Title: Mus musculus Cilia- and flagella-associated protein 95 (Cfap95)

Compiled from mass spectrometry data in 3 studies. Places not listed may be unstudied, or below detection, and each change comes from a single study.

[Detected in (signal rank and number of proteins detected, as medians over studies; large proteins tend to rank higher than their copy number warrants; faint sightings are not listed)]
sperm: #1900 of 4600 (2 studies, 1600 to 2200)

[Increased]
round spermatids vs late diplotene spermatocytes — sorted male germ cells from mouse testis — 3.4-fold (n=3)

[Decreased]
early diplotene vs late pachytene spermatocytes — sorted male germ cells from mouse testis — quantified only in Late pachytene (n=3)